sbh1 Protein transport protein sec61 subunit beta in Schizosaccharomyces pombe

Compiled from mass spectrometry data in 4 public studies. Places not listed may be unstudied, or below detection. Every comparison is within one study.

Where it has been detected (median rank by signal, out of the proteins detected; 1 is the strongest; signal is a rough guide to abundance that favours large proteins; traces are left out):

cultured cells; #890 of 3000 (2 studies, 780 to 1000)

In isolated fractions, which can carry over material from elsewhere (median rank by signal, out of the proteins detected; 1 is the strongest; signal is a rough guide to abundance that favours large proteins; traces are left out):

cultured cells, culture medium; #180 of 2800 (1 study)

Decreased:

Schizosaccharomyces pombe whole-cell lysates | phosphate-free medium for 24 h vs before starvation | 1.6×